Canis lupus MYH10 – Myosin heavy chain 10 [A0A5F4CVC1]

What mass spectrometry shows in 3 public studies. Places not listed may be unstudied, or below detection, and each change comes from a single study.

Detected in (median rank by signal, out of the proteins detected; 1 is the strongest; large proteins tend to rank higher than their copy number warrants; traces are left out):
- endothelial colony-forming cells | rank 700 of 7200 (1 study)
- mammary tumor | rank 850 of 2000 (1 study)

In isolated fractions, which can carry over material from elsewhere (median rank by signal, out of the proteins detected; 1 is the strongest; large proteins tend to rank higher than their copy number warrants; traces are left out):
- distal colon, mucus | rank 210 of 3600 (1 study)
- duodenum, mucus | rank 250 of 3300 (1 study)
- ileum, mucus | rank 240 of 3100 (1 study)
- proximal colon, mucus | rank 300 of 3200 (1 study)
- jejunum, mucus | rank 320 of 3500 (1 study)
- cecum, mucus | rank 320 of 2700 (1 study)